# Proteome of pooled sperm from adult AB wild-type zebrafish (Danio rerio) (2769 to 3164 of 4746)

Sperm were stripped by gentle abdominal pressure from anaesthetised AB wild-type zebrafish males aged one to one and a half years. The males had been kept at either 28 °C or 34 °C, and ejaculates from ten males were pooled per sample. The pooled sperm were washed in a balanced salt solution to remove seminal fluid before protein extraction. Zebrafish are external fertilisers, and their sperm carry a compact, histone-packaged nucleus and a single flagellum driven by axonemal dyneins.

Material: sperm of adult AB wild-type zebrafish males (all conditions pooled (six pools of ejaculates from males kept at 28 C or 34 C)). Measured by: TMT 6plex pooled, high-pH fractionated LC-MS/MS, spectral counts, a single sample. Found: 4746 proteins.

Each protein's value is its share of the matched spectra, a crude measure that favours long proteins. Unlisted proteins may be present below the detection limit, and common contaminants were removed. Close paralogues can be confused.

| rank | gene | description | amount (ppm) |
| --- | --- | --- | --- |
| 2769 | hbs1l | HBS1-like protein | 70 |
| 2770 | ift81 | Intraflagellar transport protein 81 homolog | 70 |
| 2771 | epn2 | Epsin 2 | 70 |
| 2772 | si:ch73-347e22.8 | Si:ch73-347e22.8 | 70 |
| 2773 | atp1b3b | Sodium/potassium-transporting ATPase subunit beta | 70 |
| 2774 | afg1la | AFG1-like ATPase a | 70 |
| 2775 | cep57 | Centrosomal protein of 57 kDa | 70 |
| 2776 | strn | Striatin | 70 |
| 2777 | tubb1 | Tubulin beta chain | 70 |
| 2778 | cox5ab | Cytochrome c oxidase subunit 5A, mitochondrial | 70 |
| 2779 | si:dkeyp-81f3.4 | A-kinase anchor protein 14 | 70 |
| 2780 | iqch | IQ motif-containing protein H | 70 |
| 2781 | tmed8 | Protein TMED8 isoform X1 | 70 |
| 2782 | LOC795887 | Interferon-induced protein 44 | 70 |
| 2783 | LOC100334014 | Prolyl endopeptidase-like | 70 |
| 2784 | dnase1l4.1 | Deoxyribonuclease | 70 |
| 2785 | btf3 | Transcription factor BTF3 | 70 |
| 2786 | pcyt1aa | choline-phosphate cytidylyltransferase | 70 |
| 2787 | bbs2 | BBSome complex member BBS2 | 70 |
| 2788 | gipc2 | GAIP c-terminus interacting protein 2 | 70 |
| 2789 | cdk1 | Cyclin-dependent kinase 1 | 70 |
| 2790 | zc2hc1a | Zinc finger C2HC domain-containing protein 1A | 70 |
| 2791 | gne | Bifunctional UDP-N-acetylglucosamine 2-epimerase/N-acetylmannosamine kinase | 70 |
| 2792 | racgap1 | Rac GTPase-activating protein 1 | 70 |
| 2793 | yars2 | Tyrosine--tRNA ligase | 70 |
| 2794 | sec63 | SEC63-like (S. cerevisiae) | 70 |
| 2795 | gna14 | Guanine nucleotide-binding protein subunit alpha | 70 |
| 2796 | lin7c | Protein lin-7 homolog | 70 |
| 2797 | msraa | peptide-methionine (S)-S-oxide reductase | 70 |
| 2798 | mcm3 | DNA replication licensing factor MCM3 | 70 |
| 2799 | zgc:101540 | long-chain-fatty-acid--CoA ligase | 70 |
| 2800 | serpinh2 | Serine (Or cysteine) peptidase inhibitor, clade H, member 2 precursor | 70 |
| 2801 | kctd12.2 | Potassium channel tetramerisation domain-containing 12.2 | 70 |
| 2802 | pih1d1 | PIH1 domain-containing protein 1 | 70 |
| 2803 | kmo | Kynurenine 3-monooxygenase | 70 |
| 2804 | elp1 | Elongator complex protein 1 | 70 |
| 2805 | ubap1 | Ubiquitin-associated protein 1 | 70 |
| 2806 | myh10 | Myosin-10 isoform X1 | 70 |
| 2807 | zgc:158868 | Zgc:158868 | 70 |
| 2808 | hephl1a | Hephaestin-like 1a | 70 |
| 2809 | kat7b | histone acetyltransferase | 70 |
| 2810 | trim25 | E3 ubiquitin/ISG15 ligase TRIM25 | 70 |
| 2811 | gstm.2 | glutathione transferase | 70 |
| 2812 | gnai3 | Guanine nucleotide-binding protein G(i) subunit alpha-3 | 70 |
| 2813 | ppp2r5ea | Serine/threonine protein phosphatase 2A regulatory subunit | 70 |
| 2814 | gpib | Glucose-6-phosphate isomerase | 70 |
| 2815 | ptgdsb.2 | Lipocalin-15 precursor | 70 |
| 2816 | adss2 | Adenylosuccinate synthetase isozyme 2 | 70 |
| 2817 | rab25b | Ras-related protein Rab-25 | 70 |
| 2818 | rdh12l | Retinol dehydrogenase 12, like | 70 |
| 2819 | bphl | Biphenyl hydrolase like | 70 |
| 2820 | cenpk | Centromere protein K | 70 |
| 2821 | fank1 | Fibronectin type 3 and ankyrin repeat domains protein 1 | 70 |
| 2822 | fryl | Protein furry homolog-like isoform X1 | 70 |
| 2823 | ubfd1 | Ubiquitin domain-containing protein UBFD1 isoform X1 | 70 |
| 2824 | gpaa1 | Glycosylphosphatidylinositol anchor attachment 1 | 70 |
| 2825 | LOC101882355 | Transmembrane protein 43-like | 70 |
| 2826 | LOC795232 | Natterin-like protein | 70 |
| 2827 | pkp1 | Plakophilin-1 | 70 |
| 2828 | ralgapb | Ral GTPase-activating protein subunit beta isoform X1 | 70 |
| 2829 | LOC100150651 | Metal transporter | 70 |
| 2830 | akna | AT-hook transcription factor | 70 |
| 2831 | nsun2 | tRNA (cytosine(34)-C(5))-methyltransferase | 70 |
| 2832 | ap3m1 | AP-3 complex subunit mu-1 | 70 |
| 2833 | aimp1a | Aminoacyl tRNA synthase complex-interacting multifunctional protein 1 | 70 |
| 2834 | slc25a21 | Mitochondrial 2-oxodicarboxylate carrier | 70 |
| 2835 | bbof1 | Basal body-orientation factor 1 | 70 |
| 2836 | zmp:0000000606 | Interferon-induced very large GTPase 1-like | 70 |
| 2837 | mpg | DNA-3-methyladenine glycosylase II | 70 |
| 2838 | si:dkey-20d21.12 | Si:dkey-20d21.12 | 70 |
| 2839 | spata20 | Spermatogenesis-associated 20 | 70 |
| 2840 | nemp1 | Nuclear envelope integral membrane protein 1 | 70 |
| 2841 | hmgn7 | High mobility group nucleosomal-binding domain 7 | 70 |
| 2842 | itpka | Kinase | 70 |
| 2843 | napga | Gamma-soluble NSF attachment protein | 70 |
| 2844 | fxn | Frataxin, mitochondrial | 70 |
| 2845 | eml4 | echinoderm microtubule-associated protein-like 4 | 70 |
| 2846 | mapkbp1 | Mitogen-activated protein kinase-binding protein 1 | 70 |
| 2847 | mcm2 | DNA replication licensing factor MCM2 | 70 |
| 2848 | ccdc93 | Coiled-coil domain-containing protein 93 | 70 |
| 2849 | fscn1a | Fascin | 70 |
| 2850 | xpo5 | Exportin-5 | 70 |
| 2851 | riox1 | Ribosomal oxygenase 1 | 70 |
| 2852 | acss1 | Acetyl-coenzyme A synthetase | 70 |
| 2853 | rasa1a | RAS p21 protein activator (GTPase-activating protein) 1a | 70 |
| 2854 | selenoo1 | Protein adenylyltransferase SelO-1, mitochondrial | 70 |
| 2855 | eif2b2 | Translation initiation factor eIF2B subunit beta | 70 |
| 2856 | nop58 | NOP58 ribonucleoprotein homolog (yeast) | 70 |
| 2857 | pi4k2a | Phosphatidylinositol 4-kinase type 2-alpha | 70 |
| 2858 | hnrnpdl | Heterogeneous nuclear ribonucleoprotein D-like | 70 |
| 2859 | mst1 | Hepatocyte growth factor-like 1 | 70 |
| 2860 | lgals2b | Galectin | 70 |
| 2861 | usp39 | ubiquitinyl hydrolase 1 | 70 |
| 2862 | psmg2 | Proteasome assembly chaperone 2 | 70 |
| 2863 | hbae4 | Hemoglobin subunit alpha-D-like | 70 |
| 2864 | pdcd10a | Programmed cell death protein 10-A | 70 |
| 2865 | ccdc88aa | Girdin isoform X1 | 70 |
| 2866 | si:rp71-19m20.1 | Uncharacterized protein C10orf88 homolog isoform X1 | 70 |
| 2867 | cluh | Clustered mitochondria protein homolog | 70 |
| 2868 | dnai1.1 | Dynein intermediate chain 1, axonemal | 70 |
| 2869 | atp5md | ATP synthase membrane subunit K, mitochondrial | 70 |
| 2870 | tra2a | Transformer 2 alpha homolog | 70 |
| 2871 | ralgps2 | Ral-A exchange factor RalGPS2 | 70 |
| 2872 | asap2b | ArfGAP with SH3 domain, ankyrin repeat and PH domain 2b | 70 |
| 2873 | rad21a | Double-strand-break repair protein rad21 homolog A | 70 |
| 2874 | chmp1a | Charged multivesicular body protein 1a | 70 |
| 2875 | ptpn1 | Tyrosine-protein phosphatase non-receptor type | 70 |
| 2876 | ssna1 | Sjoegren syndrome nuclear autoantigen 1 | 70 |
| 2877 | trappc4 | Trafficking protein particle complex subunit | 70 |
| 2878 | clu | Clusterin | 70 |
| 2879 | pithd1 | PITH domain-containing protein 1 | 70 |
| 2880 | nup43 | Nucleoporin 43 | 70 |
| 2881 | marcksl1b | MARCKS-related protein 1-B | 70 |
| 2882 | ciapin1 | Anamorsin | 70 |
| 2883 | stk33 | Serine/threonine kinase 33 | 70 |
| 2884 | mif4gdb | MIF4G domain-containing protein B | 70 |
| 2885 | pnpla6 | Neuropathy target esterase isoform X1 | 70 |
| 2886 | wasf2 | Wiskott-Aldrich syndrome protein family member | 70 |
| 2887 | slc27a1a | long-chain-fatty-acid--CoA ligase | 70 |
| 2888 | hmox2a | Heme oxygenase | 70 |
| 2889 | cdc23 | CDC23 (Cell division cycle 23, yeast, homolog) | 70 |
| 2890 | riox2 | Bifunctional lysine-specific demethylase and histidyl-hydroxylase | 70 |
| 2891 | mt-atp8 | ATP synthase F(0) complex subunit 8 | 70 |
| 2892 | rpa3 | Replication protein A 14 kDa subunit | 70 |
| 2893 | ndufa11 | NADH dehydrogenase [ubiquinone] 1 alpha subcomplex subunit 11 | 70 |
| 2894 | rabl3 | Rab-like protein 3 | 70 |
| 2895 | crp4 | Pentraxin family member | 70 |
| 2896 | wu:fk82c03 | Uncharacterized protein LOC559113 | 70 |
| 2897 | anxa5a | Annexin | 70 |
| 2898 | crp | C-reactive protein | 70 |
| 2899 | si:ch1073-205c8.3 | NEDD8-conjugating enzyme Ubc12 | 70 |
| 2900 | seta | Protein SET | 70 |
| 2901 | flot1a | Flotillin | 70 |
| 2902 | si:dkey-73p2.1 | GTPase IMAP family member 7 | 70 |
| 2903 | ehd2b | EH domain-containing protein 2 | 70 |
| 2904 | tmcc1b | Transmembrane and coiled-coil domain family 1b | 70 |
| 2905 | rab4b | Ras-related protein Rab-4B | 70 |
| 2906 | ifih1 | RNA helicase | 70 |
| 2907 | vps33a | Vacuolar protein sorting-associated protein 33A | 70 |
| 2908 | atxn3 | ubiquitinyl hydrolase 1 | 70 |
| 2909 | scfd2 | Sec1 family domain containing 2 | 70 |
| 2910 | cep63 | Centrosomal protein of 63 kDa | 70 |
| 2911 | ctrb.3 | Chymotrypsinogen B2 precursor | 70 |
| 2912 | rabif | Guanine nucleotide exchange factor MSS4 | 70 |
| 2913 | eif3jb | Eukaryotic translation initiation factor 3 subunit J-B | 70 |
| 2914 | gar1 | H/ACA ribonucleoprotein complex subunit 1 | 70 |
| 2915 | sdf4 | 45 kDa calcium-binding protein | 70 |
| 2916 | pdap1a | Pdgfa-associated protein 1a | 70 |
| 2917 | rpl36 | Large ribosomal subunit protein eL36 | 70 |
| 2918 | ctsba | Cathepsin B | 70 |
| 2919 | reep5 | Receptor expression-enhancing protein 5 | 70 |
| 2920 | atp6v1g1 | V-type proton ATPase subunit G | 70 |
| 2921 | endoub | Uridylate-specific endoribonuclease B | 70 |
| 2922 | trmt112 | Multifunctional methyltransferase subunit TRM112-like protein | 70 |
| 2923 | slc39a7 | Zinc transporter Slc39a7 | 70 |
| 2924 | spcs1 | Signal peptidase complex subunit 1 | 70 |
| 2925 | commd6 | COMM domain-containing protein 6 | 70 |
| 2926 | opa3 | Optic atrophy 3 protein homolog | 70 |
| 2927 | atp5f1e | ATP synthase F1 subunit epsilon | 70 |
| 2928 | faub | FAU ubiquitin-like and ribosomal protein S30 fusion b | 70 |
| 2929 | eef1e1 | Eukaryotic translation elongation factor 1 epsilon-1 | 70 |
| 2930 | sts | Steroid sulfatase (microsomal), isozyme S | 70 |
| 2931 | tbl2 | Transducin beta-like 2 | 70 |
| 2932 | pot1 | Protection of telomeres protein 1 | 70 |
| 2933 | bcl2l1 | BCL2-like 1 | 70 |
| 2934 | ssr4 | Translocon-associated protein subunit delta | 70 |
| 2935 | cenpi | Centromere protein I | 70 |
| 2936 | dnajc19 | Mitochondrial import inner membrane translocase subunit TIM14 | 70 |
| 2937 | mgmt | Methylated-DNA--protein-cysteine methyltransferase | 70 |
| 2938 | samhd1 | Deoxynucleoside triphosphate triphosphohydrolase SAMHD1 | 70 |
| 2939 | myef2 | Myelin expression factor 2 | 70 |
| 2940 | lgals3bpa | Galectin-3-binding protein A | 70 |
| 2941 | numb | Numb | 70 |
| 2942 | rnf181 | E3 ubiquitin-protein ligase RNF181 | 70 |
| 2943 | polr2g | DNA-directed RNA polymerase II subunit RPB7 | 70 |
| 2944 | chmp1b | Charged multivesicular body protein 1b | 70 |
| 2945 | vps28 | Vacuolar protein sorting-associated protein 28 homolog | 70 |
| 2946 | rnaset2 | Ribonuclease T2 | 70 |
| 2947 | csnk1db/csnk1da | Casein kinase I isoform delta-B | 70 |
| 2948 | mcat | Malonyl CoA:ACP acyltransferase (mitochondrial) | 70 |
| 2949 | mcm5 | DNA replication licensing factor MCM5 | 70 |
| 2950 | srp14 | Signal recognition particle 14 kDa protein | 70 |
| 2951 | ndufs4 | NADH dehydrogenase [ubiquinone] iron-sulfur protein 4, mitochondrial | 70 |
| 2952 | ppp1r13l | Protein phosphatase 1, regulatory subunit 13-like | 70 |
| 2953 | prrc1 | Protein PRRC1 | 70 |
| 2954 | ctsz | cathepsin X | 70 |
| 2955 | dera | deoxyribose-phosphate aldolase | 70 |
| 2956 | nudt5 | ADP-sugar pyrophosphatase | 70 |
| 2957 | pdpk1b | 3-phosphoinositide-dependent protein kinase 1 | 61 |
| 2958 | wars2 | tryptophan--tRNA ligase | 61 |
| 2959 | adprs | ADP-ribosylhydrolase ARH3 | 61 |
| 2960 | qdprb.1 | Dihydropteridine reductase | 61 |
| 2961 | sec11a | Signal peptidase complex catalytic subunit SEC11 | 61 |
| 2962 | srprb | Signal recognition particle receptor subunit beta | 61 |
| 2963 | ctdp1 | RNA polymerase II subunit A C-terminal domain phosphatase | 61 |
| 2964 | ppil3 | Peptidyl-prolyl cis-trans isomerase | 61 |
| 2965 | ak4 | Adenylate kinase 4, mitochondrial | 61 |
| 2966 | gmppab | Mannose-1-phosphate guanylyltransferase regulatory subunit alpha-B | 61 |
| 2967 | paip2b | Polyadenylate-binding protein-interacting protein 2B | 61 |
| 2968 | fhit | Bis(5'-adenosyl)-triphosphatase | 61 |
| 2969 | prkag1 | 5'-AMP-activated protein kinase subunit gamma-1 | 61 |
| 2970 | dcun1d1 | DCN1-like protein | 61 |
| 2971 | proca | Vitamin K-dependent protein C | 61 |
| 2972 | pdcd6 | Programmed cell death 6 | 61 |
| 2973 | pmm2 | Phosphomannomutase | 61 |
| 2974 | magt1 | Dolichyl-diphosphooligosaccharide--protein glycosyltransferase subunit MAGT1 | 61 |
| 2975 | tubg1 | Tubulin gamma chain | 61 |
| 2976 | nme3 | Nucleoside diphosphate kinase 3 | 61 |
| 2977 | gusb | Beta-glucuronidase | 61 |
| 2978 | ergic1 | Endoplasmic reticulum-Golgi intermediate compartment protein 1 | 61 |
| 2979 | parlb | Presenilin-associated rhomboid-like protein, mitochondrial | 61 |
| 2980 | clns1a | Methylosome subunit pICln | 61 |
| 2981 | tm9sf2 | Transmembrane 9 superfamily member | 61 |
| 2982 | prkci | Protein kinase C iota type | 61 |
| 2983 | cldni | Claudin | 61 |
| 2984 | badb | BCL2-antagonist of cell death | 61 |
| 2985 | rpz | Protein rapunzel | 61 |
| 2986 | zgc:100918 | Ras-related protein rab7-like | 61 |
| 2987 | prkar1aa | cAMP-dependent protein kinase type I-alpha regulatory subunit | 61 |
| 2988 | rab8b | Ras-related protein Rab-8B | 61 |
| 2989 | LOC100006950 | Tripartite motif-containing protein 16-like | 61 |
| 2990 | fam49a | CYFIP-related Rac1 interactor A | 61 |
| 2991 | cox6b1 | Cytochrome c oxidase subunit | 61 |
| 2992 | wu:fb63a08 | MAM and LDL-receptor class A domain-containing protein 1 | 61 |
| 2993 | lad1 | Ladinin-1 | 61 |
| 2994 | mtfp1 | Mitochondrial fission process protein 1 | 61 |
| 2995 | si:ch1073-126c3.2 | Si:ch1073-126c3.2 | 61 |
| 2996 | chmp5a | Charged multivesicular body protein 5 | 61 |
| 2997 | snrpg | Small nuclear ribonucleoprotein G | 61 |
| 2998 | cwc22 | Pre-mRNA-splicing factor CWC22 homolog | 61 |
| 2999 | vps51 | Vacuolar protein sorting-associated protein 51 homolog | 61 |
| 3000 | rpl22 | Large ribosomal subunit protein eL22 | 61 |
| 3001 | ovca2 | Esterase OVCA2 | 61 |
| 3002 | magoh | Protein mago nashi homolog | 61 |
| 3003 | zgc:110843 | Uncharacterized protein LOC541492 | 61 |
| 3004 | ciao2b | Cytosolic iron-sulfur assembly component 2B | 61 |
| 3005 | ttc4 | Tetratricopeptide repeat domain 4 | 61 |
| 3006 | tomm22 | Mitochondrial import receptor subunit TOM22 homolog | 61 |
| 3007 | mt-co2 | Cytochrome c oxidase subunit 2 | 61 |
| 3008 | clic4 | Chloride intracellular channel protein 4 | 61 |
| 3009 | fntb | Protein farnesyltransferase subunit beta | 61 |
| 3010 | psmc1b | Proteasome (Prosome, macropain) 26S subunit, ATPase, 1b | 61 |
| 3011 | map3k15 | mitogen-activated protein kinase kinase kinase | 61 |
| 3012 | kyat3.1 | Kynurenine--oxoglutarate transaminase 3 | 61 |
| 3013 | vps4a | vesicle-fusing ATPase | 61 |
| 3014 | mhc1zba | MHC class I antigen ZBA transcript variant 1 | 61 |
| 3015 | pitpnab | Phosphatidylinositol transfer protein alpha isoform | 61 |
| 3016 | samm50b | Sorting and assembly machinery component 50 homolog B | 61 |
| 3017 | zgc:55558 | small monomeric GTPase | 61 |
| 3018 | vtnb | Vitronectin b | 61 |
| 3019 | eif3ja | Eukaryotic translation initiation factor 3 subunit J-A | 61 |
| 3020 | uqcr10 | Complex III subunit 9 | 61 |
| 3021 | si:ch73-281k2.5 | Neurogenic locus notch homolog protein 2-like | 61 |
| 3022 | dgke | Diacylglycerol kinase | 61 |
| 3023 | wdr54 | WD repeat-containing protein 54 isoform X1 | 61 |
| 3024 | pdlim2 | PDZ and LIM domain protein 2 | 61 |
| 3025 | hla-dpa1 | Uncharacterized protein LOC641415 isoform 1 precursor | 61 |
| 3026 | tmx2b | Thioredoxin-related transmembrane protein 2-B | 61 |
| 3027 | pgp | Glycerol-3-phosphate phosphatase | 61 |
| 3028 | ddx61 | RNA helicase | 61 |
| 3029 | rnf216 | E3 ubiquitin-protein ligase RNF216 | 61 |
| 3030 | ankrd40 | Ankyrin repeat domain 40 | 61 |
| 3031 | si:ch211-161c3.6 | High mobility group protein HMGI-C-like | 61 |
| 3032 | si:ch211-245h14.1 | Si:ch211-245h14.1 | 61 |
| 3033 | tctn1 | Tectonic family member 1 | 61 |
| 3034 | gig2d | Gig2-like protein DreD | 61 |
| 3035 | nrm | Nurim | 61 |
| 3036 | b9d1 | B9 domain-containing protein 1 | 61 |
| 3037 | efr3b | Protein EFR3 homolog B | 61 |
| 3038 | cfap298 | Cilia- and flagella-associated protein 298 | 61 |
| 3039 | enoph1 | Enolase-phosphatase E1 | 61 |
| 3040 | sarnp | SAP domain-containing ribonucleoprotein | 61 |
| 3041 | f3a | Tissue factor | 61 |
| 3042 | itgb3a | Integrin beta | 61 |
| 3043 | cpsf1 | Cleavage and polyadenylation specificity factor subunit 1 | 61 |
| 3044 | efcab2 | EF-hand calcium-binding domain-containing protein 2 | 61 |
| 3045 | adar | Adenosine deaminase RNA-specific | 61 |
| 3046 | ccdc178 | Coiled-coil domain-containing protein 178 isoform X1 | 61 |
| 3047 | dtx3lb.2 | RING-type E3 ubiquitin transferase | 61 |
| 3048 | tial1 | Nucleolysin TIAR isoform X1 | 61 |
| 3049 | larp1b | La-related protein 1B isoform X1 | 61 |
| 3050 | abi1a | Abl interactor 1 isoform X1 | 61 |
| 3051 | mnat1 | CDK-activating kinase assembly factor MAT1 | 61 |
| 3052 | itgb3bp | Centromere protein R isoform X1 | 61 |
| 3053 | ndufaf6 | NADH dehydrogenase (Ubiquinone) complex I, assembly factor 6 | 61 |
| 3054 | ncaph | Condensin complex subunit 2 | 61 |
| 3055 | ing5a | Inhibitor of growth protein | 61 |
| 3056 | mettl13 | eEF1A lysine and N-terminal methyltransferase | 61 |
| 3057 | pdia5 | Pdia5 protein | 61 |
| 3058 | snx15 | Sorting nexin-15 | 61 |
| 3059 | renbp | N-acylglucosamine 2-epimerase | 61 |
| 3060 | pik3r1 | Phosphatidylinositol 3-kinase regulatory subunit alpha | 61 |
| 3061 | gripap1 | GRIP1-associated protein 1 | 61 |
| 3062 | fubp3 | Far upstream element-binding protein 3 | 61 |
| 3063 | fra10ac1 | FRA10A-associated CGG repeat 1 | 61 |
| 3064 | wrn | DNA 3'-5' helicase | 61 |
| 3065 | gga1 | ADP-ribosylation factor-binding protein GGA1 | 61 |
| 3066 | si:dkey-224e22.2 | Beta-galactosidase | 61 |
| 3067 | arfgef1 | Brefeldin A-inhibited guanine nucleotide-exchange protein 1 isoform X1 | 61 |
| 3068 | sec16a | Protein transport protein sec16 | 61 |
| 3069 | macf1a | Microtubule-actin cross-linking factor 1 isoform X1 | 61 |
| 3070 | itpr3 | Inositol 1,4,5-trisphosphate receptor | 61 |
| 3071 | pla2g4f.1 | Phospholipase A2 | 61 |
| 3072 | dmgdh | Dimethylglycine dehydrogenase, mitochondrial | 61 |
| 3073 | usp10 | Ubiquitin carboxyl-terminal hydrolase | 61 |
| 3074 | dhrs13a.2 | Dehydrogenase/reductase (SDR family) member 13a, tandem duplicate 2 | 61 |
| 3075 | acin1a | Apoptotic chromatin condensation inducer in the nucleus isoform X1 | 61 |
| 3076 | hnrnpd | Heterogeneous nuclear ribonucleoprotein D0 | 61 |
| 3077 | kif13bb | Kinesin-like protein KIF13B isoform X1 | 61 |
| 3078 | LOC101883154 | Cilia- and flagella-associated protein 57-like isoform X1 | 61 |
| 3079 | ckap5 | Cytoskeleton-associated protein 5 isoform X1 | 61 |
| 3080 | tmem67 | Meckelin isoform X1 | 61 |
| 3081 | tbc1d4 | TBC1 domain family member 4 isoform X1 | 61 |
| 3082 | phkb | Phosphorylase b kinase regulatory subunit | 61 |
| 3083 | wu:fi37e09 | Uncharacterized protein wu:fi37e09 isoform X1 | 61 |
| 3084 | mipepa | Mitochondrial intermediate peptidase | 61 |
| 3085 | lcat | Phosphatidylcholine-sterol acyltransferase | 61 |
| 3086 | cdaa | Cytidine deaminase | 61 |
| 3087 | hsd11b1lb | Hydroxysteroid (11-beta) dehydrogenase 1-like b | 61 |
| 3088 | hprt1l | Hypoxanthine phosphoribosyltransferase | 61 |
| 3089 | wu:fb16f03 | Eukaryotic translation initiation factor 4 gamma 1 | 61 |
| 3090 | rpl5a | 60S ribosomal protein L5 | 61 |
| 3091 | cel.1 | Carboxylic ester hydrolase | 61 |
| 3092 | mapk1 | Mitogen-activated protein kinase | 61 |
| 3093 | cyb5r3 | NADH-cytochrome b5 reductase | 61 |
| 3094 | hnrnpabb | Heterogeneous nuclear ribonucleoprotein A/B | 61 |
| 3095 | ugp2a | UTP--glucose-1-phosphate uridylyltransferase | 61 |
| 3096 | pip4k2ab | Phosphatidylinositol 5-phosphate 4-kinase type-2 alpha | 61 |
| 3097 | flncb | Filamin C, gamma b (actin-binding protein 280) | 61 |
| 3098 | cul3b | Cullin 3b | 61 |
| 3099 | tpm4a | Tropomyosin 4a | 61 |
| 3100 | top2b | DNA topoisomerase 2 | 61 |
| 3101 | LOC110439158 | Alpha-1-antiproteinase 2-like | 61 |
| 3102 | sacm1lb | Phosphatidylinositol-3-phosphatase SAC1-B | 61 |
| 3103 | capn1a | Calpain 1, (mu/I) large subunit a | 61 |
| 3104 | prkcda | Protein kinase C delta type | 61 |
| 3105 | igf2bp2b | Insulin-like growth factor 2 mRNA-binding protein 2b | 61 |
| 3106 | senp1 | Sentrin-specific protease 1 | 61 |
| 3107 | ranbp3a | Ran-binding protein 3 isoform X1 | 61 |
| 3108 | ifi44a5 | Interferon-induced protein 44 isoform X1 | 61 |
| 3109 | minpp1a | Multiple inositol polyphosphate phosphatase 1 | 61 |
| 3110 | arl9 | ADP-ribosylation factor-like protein 9 | 61 |
| 3111 | prpf39 | Pre-mRNA-processing factor 39 | 61 |
| 3112 | abhd14a | Protein ABHD14A | 61 |
| 3113 | pdcd2 | Programmed cell death 2 | 61 |
| 3114 | cdk7 | Cyclin-dependent kinase 7 | 61 |
| 3115 | trmt6 | tRNA (adenine(58)-N(1))-methyltransferase non-catalytic subunit TRM6 | 61 |
| 3116 | amacr | Alpha-methylacyl-CoA racemase | 61 |
| 3117 | crlf3 | Cytokine receptor-like factor 3 | 61 |
| 3118 | stk11 | non-specific serine/threonine protein kinase | 61 |
| 3119 | pkz | Interferon-induced, double-stranded RNA-activated protein kinase | 61 |
| 3120 | serac1 | Protein SERAC1 | 61 |
| 3121 | acot20 | Acyl-CoA thioesterase 20 | 61 |
| 3122 | coa7 | Cytochrome c oxidase assembly factor 7 | 61 |
| 3123 | lcmt1 | Leucine carboxyl methyltransferase 1 | 61 |
| 3124 | trappc3 | Trafficking protein particle complex subunit | 61 |
| 3125 | gstz1 | maleylacetoacetate isomerase | 61 |
| 3126 | ublcp1 | Ubiquitin-like domain-containing CTD phosphatase 1 | 61 |
| 3127 | dpy19l1l | Dpy-19-like 1, like (H. sapiens) | 61 |
| 3128 | tsg101a | Tumor susceptibility gene 101 | 61 |
| 3129 | nhej1 | Non-homologous end-joining factor 1 | 61 |
| 3130 | dnaaf4 | Dynein axonemal assembly factor 4 | 61 |
| 3131 | aup1 | Lipid droplet-regulating VLDL assembly factor AUP1 | 61 |
| 3132 | ppp4r1 | Protein phosphatase 4, regulatory subunit 1 | 61 |
| 3133 | rtca | RNA 3'-terminal phosphate cyclase | 61 |
| 3134 | agk | Acylglycerol kinase, mitochondrial | 61 |
| 3135 | mapk14a | Mitogen-activated protein kinase 14A | 61 |
| 3136 | celf1 | CUGBP Elav-like family member 1 | 61 |
| 3137 | gsk3ab | [tau protein] kinase | 61 |
| 3138 | ccdc175 | Coiled-coil domain-containing 175 | 61 |
| 3139 | cenpp | Centromere protein P | 61 |
| 3140 | slc27a1b | long-chain-fatty-acid--CoA ligase | 61 |
| 3141 | atr | Serine/threonine-protein kinase ATR | 61 |
| 3142 | rad9a | Cell cycle checkpoint control protein | 61 |
| 3143 | zng1 | Zinc-regulated GTPase metalloprotein activator 1 | 61 |
| 3144 | umps | Uridine 5'-monophosphate synthase | 61 |
| 3145 | aass | Alpha-aminoadipic semialdehyde synthase, mitochondrial | 61 |
| 3146 | cstf3 | Cleavage stimulation factor subunit 3 | 61 |
| 3147 | tes | Testin | 61 |
| 3148 | snrpa1 | Small nuclear ribonucleoprotein polypeptide A' | 61 |
| 3149 | bbs7 | Bardet-Biedl syndrome 7 protein homolog | 61 |
| 3150 | sec62 | Translocation protein SEC62 | 61 |
| 3151 | cep55 | Centrosomal protein of 55 kDa | 61 |
| 3152 | wu:fd55e12 | D-arabinitol 2-dehydrogenase [ribulose-forming] | 61 |
| 3153 | dhodh | Dihydroorotate dehydrogenase (quinone), mitochondrial | 61 |
| 3154 | scrn2 | Secernin-2 | 61 |
| 3155 | cnot9 | CCR4-NOT transcription complex subunit 9 | 61 |
| 3156 | ncln | BOS complex subunit ncln | 61 |
| 3157 | zpr1 | Zinc finger protein 259 | 61 |
| 3158 | mcm7 | DNA replication licensing factor MCM7 | 61 |
| 3159 | znf839 | Zinc finger protein 839 | 61 |
| 3160 | nomo | Nodal modulator | 61 |
| 3161 | lmf2a | Lipase maturation factor | 61 |
| 3162 | cst3 | Cystatin C (amyloid angiopathy and cerebral hemorrhage) | 61 |
| 3163 | rbm12bb | RNA binding motif protein 12B | 61 |
| 3164 | fam120c | Constitutive coactivator of PPAR-gamma-like protein 2 | 61 |